== Felis catus HNRNPL, RRM domain-containing protein [A0ABI8AAC1] ==

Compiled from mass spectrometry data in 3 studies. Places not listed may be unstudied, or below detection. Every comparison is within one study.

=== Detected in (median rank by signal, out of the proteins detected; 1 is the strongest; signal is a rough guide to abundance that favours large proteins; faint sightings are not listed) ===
- renal medulla; #330 of 2400 (1 study)
- renal cortex; #550 of 2600 (1 study)
- brain; #410 of 1300 (1 study)
- oocytes; #720 of 3200 (1 study)